# Bos taurus N-alpha-acetyltransferase 25, NatB auxiliary subunit (NAA25)

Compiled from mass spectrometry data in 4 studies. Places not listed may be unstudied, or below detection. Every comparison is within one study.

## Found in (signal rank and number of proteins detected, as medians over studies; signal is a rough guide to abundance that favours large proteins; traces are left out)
granulosa cells: rank 1500 of 4100 (1 study)
submandibular gland: rank 1500 of 3100 (1 study)
kidney: rank 2600 of 5200 (1 study)

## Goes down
conventional differentiation medium vs undifferentiated myoblasts in myoblast medium — primary bovine myoblast lines derived from skeletal muscle and expanded in culture — 1.6-fold (n=2)